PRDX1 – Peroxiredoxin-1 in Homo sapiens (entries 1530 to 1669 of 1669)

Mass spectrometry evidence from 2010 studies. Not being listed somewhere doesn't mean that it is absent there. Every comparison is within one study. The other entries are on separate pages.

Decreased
• human cerebral organoids derived from stem cells; day 25 vs day 0 of differentiation: 1.7-fold (n=4)
• human cerebral organoids derived from stem cells; day 43 vs day 0 of differentiation: 1.5-fold (n=4)
• human cerebral organoids derived from stem cells; day 70 vs day 0 of differentiation: 1.5-fold (n=4)
• human cerebral organoids derived from stem cells; day 120 vs day 0 of differentiation: 1.5-fold (n=4)
• cortical neurons differentiated from human induced pluripotent stem cells vs neural progenitor cells differentiated from human induced pluripotent stem cells; neurons vs neural progenitor cells: 1.6-fold (n=6)
• human HEK293T cells; cPDS vs untreated: 1.5-fold (n=5)
• CD34-positive hematopoietic stem cells from mobilized peripheral blood of healthy donors, expanded in vitro; 14 days on 2D polystyrene vs day 0: 1.9-fold (n=4)
• human hematopoietic stem cells cultured ex vivo; day 11 vs day 7 of culture: 1.8-fold (n=4)
• human HL-60 cells; ATRA (10 µM, 72 h) vs no ATRA, wild type: 1.7-fold (n=2)
• human hiPSC-derived Ngn2-induced neurons vs human hiPSCs; Ngn2-induced neurons (18 days) vs hiPSCs: 1.7-fold (n=2)
• human iPSC-derived NGN2-induced glial-free excitatory neurons (igNeurons) differentiated from iPSCs; day 21 vs day 15 of differentiation: 1.6-fold (n=3)
• human iPSC-derived NGN2-induced glial-free excitatory neurons (igNeurons) differentiated from iPSCs; day 40 neurons vs undifferentiated iPSCs: 2.3-fold (n=3)
• infrarenal abdominal aorta tissue from human adults; aneurysm tissue without thrombus vs control aorta: 1.6-fold (n=5)
• human induced pluripotent stem cells differentiated into keratinocytes in culture; day 17 of differentiation vs day 0: 2.2-fold (n=5)
• human Ff-I01 iPSCs differentiated into hepatocyte-like cells in 2D culture; day 7 of differentiation vs day 0 iPSCs: 1.6-fold (n=3)
• human K562 chronic myeloid leukemia cells and their imatinib-resistant derivative ImR; imatinib-resistant ImR vs parental K562, both drug-free: 2.5-fold (n=4)
• adjacent non-tumour kidney tissue from patients with chromophobe renal cell carcinoma; chromophobe renal cell carcinoma tumour vs adjacent healthy kidney tissue: 1.9-fold (n=10)
• liver tissue from patients with hepatocellular carcinoma; hepatocellular carcinoma tumor vs adjacent non-tumor tissue: 1.6-fold (n=124)
• surgically resected lung tissue from lung adenocarcinoma patients; lung adenocarcinoma vs matched adjacent normal lung: 5.1-fold (n=22)
• surface proteins of human monocyte-derived macrophages differentiated in culture from CD14+ blood monocytes; interferon gamma (M1 polarisation) vs M-CSF-only control: 2.8-fold (n=2)
• surface proteins of human monocyte-derived macrophages differentiated in culture from CD14+ blood monocytes; interleukin-4 (M2a polarisation) vs M-CSF-only control: 3.5-fold (n=2)
• neural progenitor cells differentiated from human induced pluripotent stem cells vs human induced pluripotent stem cells; neural progenitor cells vs pluripotent stem cells: 2.7-fold (n=6)
• 3D neural stem cell spheroids derived from human SBAD2 iPSCs by neural induction vs human SBAD2 induced pluripotent stem cells; day 21 neural stem cells vs day 0 iPSCs: 2.4-fold (n=5)
• human neuroblastoma cells; CREB knockdown vs control: 1.7-fold (n=3)
• culture supernatant of human N/TERT keratinocytes grown on fibronectin; HPV8-E7 wild type vs empty vector: 1.5-fold (n=6)
• human PaTu-8902 pancreatic cancer cells; 500 nM brequinar (7 days) vs DMSO: 1.3-fold (n=3)
• human PC-3 prostate cancer cells; long-term zinc treatment vs untreated: 1.9-fold (n=3)
• laser-microdissected cells from formalin-fixed prostate tissue of a patient with signet ring cell carcinoma; signet ring carcinoma cells vs non-cancerous epithelial cells: 2.1-fold (n=3)
• hemoglobin-depleted erythrocyte ghosts from human donor blood; blood frozen at -80 °C for 21 days vs fresh, ghosts: 61-fold (n=3)
• erythrocyte membrane vesicles extruded from ghosts of human donor erythrocytes; blood frozen at -80 °C for 21 days vs fresh, extruded vesicles: 120-fold (n=3)
• erythrocyte membrane vesicles from human donor erythrocytes, purified by ultracentrifugation on a citrate cushion; blood frozen at -80 °C for 21 days vs fresh, ultracentrifuged vesicles: 13-fold (n=3)
• stimulated whole saliva pooled from healthy adult volunteers; 0.22 um filtration vs non-processed: 11-fold (n=3)
• stimulated whole saliva pooled from healthy adult volunteers; 0.45 um filtration vs non-processed: 14-fold (n=3)
• stimulated whole saliva pooled from healthy adult volunteers; pasteurization (65 C, 30 min) vs non-processed: 7.4-fold (n=3)
• human SH-SY5Y neuroblastoma cells; differentiated vs undifferentiated, wild type: 1.7-fold (n=3)
• human SH-SY5Y neuroblastoma cells; retinoic acid in 10% FBS for 6 days vs undifferentiated: 1.8-fold (n=3)
• human SH-SY5Y neuroblastoma cells; retinoic acid then retinoic acid plus TPA in 10% FBS for 6 days vs undifferentiated: 1.7-fold (n=3)
• human SH-SY5Y neuroblastoma cells; retinoic acid in 3% FBS for 6 days vs undifferentiated: 1.6-fold (n=3)
• sonicate fluid from arthroplasty components removed at revision surgery from people; periprosthetic joint infection vs non-infectious arthroplasty failure: 1.5-fold (n=24)
• human pluripotent stem cells differentiating into cerebral organoids; 8 days vs 0 min of differentiation: 1.4-fold (n=4)
• tear fluid collected on Schirmer strips from human adults; Sjögren's syndrome dry eye vs healthy subjects: 3.5-fold (n=6)
• urine of adult people; CKD stage 5 vs CKD stage 1: 6.6-fold (n=9)

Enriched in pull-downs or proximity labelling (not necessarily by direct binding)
• glutathione-Sepharose pull-downs from human 293T cell lysate; GST-Spike tail (1237-1273) pull-down vs GST alone: 9.9-fold (n=3)
• anti-HA pull-downs from human A549 cells expressing HA-tagged viral proteins; HA-SARS-CoV-2 ORF3 pull-down vs control pull-down: 2.7-fold (n=4)
• anti-FLAG pull-downs from human AC16 cardiomyocytes; FLAG-PLIN5 pull-down vs FLAG-β-Gal pull-down: 3.1-fold (n=3)
• anti-HA immunoprecipitates from human ARPE19 cells with doxycycline-inducible CLN3-HA; CLN3-HA pull-down under starvation vs control pull-down: 2-fold (n=3)
• surface-biotinylated proteins from immortalized human astrocyte cell line; biotin-labelled surface pull-down vs no-biotin control: 49-fold (n=3)
• GFP pull-downs from human cells; full-length MKLP2-GFP pull-down vs GFP alone: 7.9-fold (n=3)
• streptavidin pull-downs from sucrose-gradient fractions of human cells expressing MyrPalm-BirA*; biotin vs no biotin in MyrPalm-BirA* cells: quantified only in MyrPalm plus biotin (n=3)
• streptavidin pull-downs from sucrose-gradient fractions of human cells expressing MyrPalm-BirA* vs streptavidin pull-downs from sucrose-gradient fractions of human cells expressing BirA*; MyrPalm-BirA* with biotin vs non-targeted BirA*: quantified only in MyrPalm plus biotin (n=2)
• co-immunoprecipitates from transfected human cells; IL-12alpha co-IP vs empty vector, both UV-irradiated: 3.4-fold (n=3)
• streptavidin pull-downs of biotinylated proteins from human cells expressing APEX constructs; APEX-KCNK3 pull-down vs YFP or empty-vector control: 7.1-fold (n=3)
• biotinylated DNA pull-downs from nuclear extracts of human glioblastoma stem cells; IQGAP3 promoter region 1 DNA pull-down vs control pull-down: 14-fold (n=2)
• biotinylated DNA pull-downs from nuclear extracts of human glioblastoma stem cells; IQGAP3 promoter region 2 DNA pull-down vs control pull-down: 15-fold (n=2)
• streptavidin pull-downs of biotinylated nuclear proteins from human HCT116 cells; RBM42-APEX2 pull-down vs parental control without APEX2, untreated: 4.2-fold (n=3)
• streptavidin pull-downs of biotinylated nuclear proteins from human HCT116 cells; RBM42-APEX2 pull-down vs parental control without APEX2, both etoposide-treated: 4.4-fold (n=3)
• streptavidin pull-downs from human HCT116 cells; RPN11-tag pull-down vs untagged wild-type control, both crosslinked: 3.4-fold (n=2)
• streptavidin pull-downs from human HCT116 cells; RPN11-biotin pull-down vs untagged wild-type control, not crosslinked: 16-fold (n=2)
• streptavidin pull-downs of biotinylated proteins from human HEK293 cells; APEX2-CFTR WT pull-down vs non-transfected cells: 5.5-fold (n=3)
• Strep-Tactin pull-downs from human HEK293 cells with doxycycline-induced tagged protein expression; SLC12A6 pull-down vs GFP-SH control pull-down: 7.5-fold (n=2)
• streptavidin pull-downs of probe-labelled HEK293 cell lysate; alkyne probe ABP865 pull-down vs DMSO: 5.7-fold (n=3)
• Strep affinity purifications from human HEK293 Flp-In T-REx cells lysed under denaturing conditions; Strep-ALR pull-down vs control pull-down: 7.2-fold (n=4)
• lysosome immunoprecipitations from human 293T cells expressing tagged TMEM192; TMEM192-3xHA vs TMEM192-2xFLAG IP, in parental cells: 3.2-fold (n=4)
• streptavidin pull-downs of biotinylated proteins from human HEK293T cells; APEX2-HspB2 with equimolar HspB3 vs APEX2-NLS control: 2.5-fold (n=2)
• anti-FLAG pull-downs from human HEK293T cells transfected with FLAG-tagged YARS1 vs anti-FLAG pull-downs from human HEK293T cells transfected with FLAG tag only; FLAG-YARS1 pull-down vs FLAG tag alone: 35-fold (n=3)
• anti-HA pull-downs from FBXO31-knockout human HEK293T cells expressing HA-FBXO31(ΔF-box, D334N) vs FBXO31-knockout human HEK293T cells without HA-tagged bait, anti-HA pull-downs; HA-FBXO31(ΔF-box, D334N) pull-down vs no-bait control, untreated cells: 20-fold (n=3)
• anti-GFP pull-downs from human Hep3B hepatocellular carcinoma cells; NS1 T585E-GFP pull-down vs GFP alone: 2.1-fold (n=4)
• streptavidin bead pull-downs from lysate of human INA-6 myeloma cells; probe BG135 pull-down vs control beads: 2.2-fold (n=3)
• streptavidin bead pull-downs from lysate of human INA-6 myeloma cells; probe BG138 pull-down vs control beads: 3.1-fold (n=3)
• streptavidin pull-downs of biotinylated proteins from human MDA-MB-231 cells expressing myc-BioID2, grown with biotin; BioID2-NRBP1 pull-down vs BioID2 alone: 3.9-fold (n=3)
• streptavidin pull-downs of biotin-phenol labelled proteins from human MDA-MB-231 SRC Y530F cells expressing doxycycline-induced APEX2 fusions; APEX2-FLAG-cortactin vs APEX2-FLAG alone: 2-fold (n=3)
• streptavidin pull-downs of biotinylated proteins from human MRC-5/hTERT lung fibroblasts expressing TurboID fusions; IFNAR1-TurboID vs Lyn11-GFP-TurboID, no IFN-α2: 3.2-fold (n=2)
• streptavidin pull-downs of biotinylated proteins from human MRC-5/hTERT lung fibroblasts expressing TurboID fusions; IFNAR1-TurboID vs Lyn11-GFP-TurboID, both with IFN-α2 for 20 min: 2.1-fold (n=3)
• streptavidin pull-downs of biotinylated proteins from human MRC-5/hTERT lung fibroblasts expressing TurboID fusions; IFNAR2-TurboID vs Lyn11-GFP-TurboID, no IFN-α2: 2.5-fold (n=3)
• streptavidin pull-downs of biotinylated proteins from human MRC-5/hTERT lung fibroblasts expressing TurboID fusions; IFNAR2-TurboID vs Lyn11-GFP-TurboID, both with IFN-α2 for 60 min: 2-fold (n=3)
• streptavidin pull-downs from human cells with doxycycline-induced NRAS Q61R expression after 14 days of senescence induction; 673A-Ald probe pull-down vs DMSO no-probe control: 2.5-fold (n=4)
• streptavidin pull-downs from human cells with doxycycline-induced NRAS Q61R expression after 14 days of senescence induction; 673A-MA probe pull-down vs DMSO no-probe control: 7.1-fold (n=4)
• streptavidin pull-downs from patient-derived glioblastoma culture U3017MG; endocytosed biotinylated capture vs control capture, hypoxia: 7.6-fold (n=3)
• pull-downs from human primary CD4+ T cells differentiated in culture into Th17 cells; anti-phospho-STAT3 (Y705) pull-down vs IgG control pull-down, scrambled siRNA: 4.4-fold (n=4)
• anti-Strep pull-downs from KSHV-infected human TREx-BCBL1-RTA cells expressing strep-tagged proteins; vIRF1 AAA mutant pull-down vs GFP pull-down: 3-fold (n=2)
• streptavidin pull-downs of APEX-biotinylated proteins from tetracycline-induced human U2OS cells under sodium arsenate stress; G3BP1-APEX vs NES-APEX pull-down, both with QUMA-1 and arsenate stress: 2.1-fold (n=4)
• anti-GFP pull-downs from human U2OS cells; GFP-VPS4a pull-down vs GFP control pull-down: 5.6-fold (n=3)
• streptavidin pull-downs of biotin-phenol-labeled proteins from human UW228 medulloblastoma cells expressing FRS2 fusions; FRS2-APEX2 pull-down vs FRS2-mNeonGreen no-APEX control, in serum-free medium: 2.6-fold (n=3)

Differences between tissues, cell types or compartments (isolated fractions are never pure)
• Homo sapiens; embryonal carcinoma cells vs foreskin fibroblasts: 1.6-fold higher (n=3)
• Homo sapiens Achilles tendon; interfascicular matrix vs fascicles, old Achilles tendon: quantified only in AT IFM old (n=4)
• Homo sapiens extracellular vesicles; adipocyte-fraction EVs vs stromal vascular fraction EVs: 3.9-fold lower (n=11)
• guanidine-HCl extracts of thoracic aortic aneurysm tissue from patients; anion exchange late peak vs protein extract: 4.1-fold lower (n=3)
• guanidine-HCl extracts of thoracic aortic aneurysm tissue from patients; anion exchange early peak vs protein extract: 2.7-fold lower (n=3)
• guanidine-HCl extracts of thoracic aortic aneurysm tissue from patients; heparin cation exchange peak vs protein extract: 2.8-fold lower (n=4)
• extracellular vesicles isolated by density gradient from postmortem brain tissue of individuals with Alzheimer's disease; density fraction 4 (endo-lysosomal-enriched EVs) vs fraction 1 (plasma membrane-enriched EVs): 2.1-fold lower (n=8)
• extracellular vesicles isolated by density gradient from postmortem brain tissue of individuals with Alzheimer's disease; density fraction 7 (mitochondria-enriched EVs) vs fraction 4 (endo-lysosomal-enriched EVs): 1.6-fold lower (n=8)
• extracellular vesicles isolated by density gradient from postmortem brain tissue of individuals with Alzheimer's disease; density fraction 8 vs fraction 1: 2.8-fold lower (n=5)
• Homo sapiens cardiac progenitor cells extracellular vesicles; P2 subpopulation vs unfractionated bulk sEVs: 1.7-fold lower (n=4)
• small extracellular vesicles from human cardiac progenitor cell cultures, SEC-separated; P1 vs P2 subpopulation: 2.3-fold higher (n=4)
• Homo sapiens CD4+ T cells; nucleus vs cytosol, resting cells: 5-fold lower (n=3)
• Homo sapiens CD4+ T cells; membrane/organelle fraction vs cytosol, resting cells: 2.8-fold lower (n=3)
• cortical brain tissue of healthy adult humans; isolated cerebral vessels vs bulk cortical tissue: 12-fold lower (n=4)
• FACS-sorted cells from human cerebral organoids carrying a DCX-YFP reporter; DCX-YFP high vs DCX-YFP negative cells, time point 1: 1.7-fold higher (n=3)
• Homo sapiens cerebrospinal fluid; extracellular vesicles vs input CSF: 2-fold higher (n=2, technical repeats)
• microdissected layers of human developing neocortex; cortical plate vs ventricular zone: 2.2-fold higher (n=4, technical repeats)
• Homo sapiens cultured cells; nucleus vs cytoplasm in mock-infected cells: 4.7-fold lower (n=4)
• Homo sapiens; dermal interstitial fluid vs blood plasma: 3.7-fold higher (n=5)
• conditioned medium of human DiFi colorectal cancer cells; supermeres vs extracellular vesicle pellet, 2D culture: 2.6-fold higher (n=3)
• conditioned medium of human DiFi colorectal cancer cells; supermeres vs extracellular vesicle pellet, 3D culture: 2.1-fold higher (n=3)
• conditioned medium of human DiFi colorectal cancer cells grown in a 3D hollow-fiber bioreactor; non-vesicular fraction vs small EVs: 3.9-fold lower (n=4)
• Homo sapiens; fibroblasts vs embryonic stem cells: 2.3-fold lower (n=3)
• Homo sapiens; fibroblasts vs iPSCs: 1.6-fold lower (n=3)
• Homo sapiens; foreskin fibroblasts vs HS980 embryonic stem cells: 1.4-fold lower (n=3)
• Homo sapiens foreskin fibroblasts; nuclear vs cytoplasmic fraction, mock-infected: 11-fold lower (n=3)
• Homo sapiens plasma membrane; HBMEC/ciB vs hCMEC/D3 plasma membrane: 2.8-fold higher (n=3)
• Homo sapiens HEK293F cells; nuclear fraction vs cytoplasmic fraction: 3.7-fold lower (n=4)
• Homo sapiens; Huh-7 Lunet hepatoma cells vs HEK293 cells: 1.7-fold higher (n=4)
• Homo sapiens; KURAMOCHI vs NIHOVCAR3 cells: 1.6-fold higher (n=6)
• Homo sapiens; KURAMOCHI vs CAOV3 cells: 1.7-fold higher (n=6)
• human heart tissue biopsies from patients undergoing mitral valve surgery; left atrium vs left ventricle: 1.9-fold higher (n=3)
• Homo sapiens; liver sinusoidal endothelial cells vs hepatocytes: 1.8-fold lower (n=3)
• extracellular vesicles from human MDA-MB-231 breast cancer cells; MoVes vs small EVs: 3.1-fold higher (n=3)
• Homo sapiens extracellular vesicles; MDA-MB-453 exosomes vs MCF7 exosomes: 3-fold higher (n=4)
• Homo sapiens; monocytes vs CD8+ T cells: 1.7-fold lower (n=4)
• human neural stem cells; nucleus vs whole cell input: 3.8-fold lower (n=4)
• human neural stem cells; nucleus vs cytosol: 4.6-fold lower (n=4)
• Homo sapiens; hSYN1::dTomato+ neurons vs SOX2::EGFP+ progenitors at day 60: 1.4-fold higher (n=3)
• Homo sapiens; hSYN1::dTomato+ neurons vs SOX2::EGFP+ progenitors at day 90: 1.4-fold higher (n=3)
• Homo sapiens; hSYN1::dTomato+ neurons vs SOX2::EGFP+ progenitors at day 120: 1.9-fold higher (n=3)
• Homo sapiens; PC3 vs 22RV1 cells, both vehicle controls in full medium: 2.1-fold higher (n=2)
• Homo sapiens; red blood cells vs dermal interstitial fluid: 2.9-fold higher (n=5)
• Homo sapiens cell surface; RS4;11 B-ALL cells vs EBV B lymphoblastoid cells: 3.1-fold higher (n=3)
• Homo sapiens; skull vs pelvis: 1.8-fold higher (n=15)
• human SW620 colorectal cancer cells; small extracellular vesicles vs cell lysate: 1.8-fold lower (n=3)
• Homo sapiens trophectoderm stem cells; extruded nanovesicles vs whole cell lysate: 13-fold lower (n=5)
• laser-microdissected formalin-fixed post-mortem human brain tissue; white matter vs cortex in control brain: 2.2-fold higher (n=3)

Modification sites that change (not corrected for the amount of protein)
• K197 acetylation (Q06830): human NCI-H929 multiple myeloma cells; KANSL2 overexpression vs empty-vector control: 1.6-fold lower (n=4)
• K35 acetylation (Q06830): human JJN3 multiple myeloma cells; KANSL2 knockout vs wild type: 1.3-fold higher (n=4)
• K35 ubiquitylation (GlyGly on lysine) (Q06830): left atrial appendage tissue of patients undergoing cardiac valve surgery; atrial fibrillation vs sinus rhythm: 2.1-fold lower (n=3)
• K93 ubiquitination (GlyGly-Lys) (Q06830): human A549-ACE2 cells; SARS-CoV-2 infection (24 h) vs mock: quantified only in SARS-CoV-2 24 h (n=4)
• S181 phosphorylation (Q06830): human SW-480 colorectal adenocarcinoma cells; LB-100 (4 µM, 12 h) vs untreated: 2.8-fold higher (n=4)
• T183 phosphorylation (Q06830): human ML-1 cells; 10% serum (10 min) vs untreated: 1.8-fold lower (n=4)
• Y116 phosphorylation (Q06830): human SW620 colorectal carcinoma cells; regorafenib, selumetinib, vemurafenib and GDC-0994 combination vs vehicle: 2.1-fold lower (n=2)
• Y194 tyrosine phosphorylation (Q06830): human TMD8 B-cell lymphoma cells; CSK inhibitor (15 min) vs DMSO: 2.9-fold lower (n=3)
• Y194 tyrosine phosphorylation (Q06830): human TMD8 B-cell lymphoma cells; CSK inhibitor (120 min) vs DMSO: 2.3-fold lower (n=3)